Arabidopsis thaliana At4g29870 (At4g29870)

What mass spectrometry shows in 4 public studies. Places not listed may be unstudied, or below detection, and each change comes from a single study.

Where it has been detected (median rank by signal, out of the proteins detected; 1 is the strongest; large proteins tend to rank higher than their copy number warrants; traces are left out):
cultured cells — no. 1200 of 2800 (1 study)
seed — no. 4100 of 7800 (1 study)
cell suspension culture — no. 3300 of 4800 (1 study)

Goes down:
carbon starvation vs control with carbon, in atg8 nine-gene mutant, in Arabidopsis thaliana plants: 1.5× (n=4)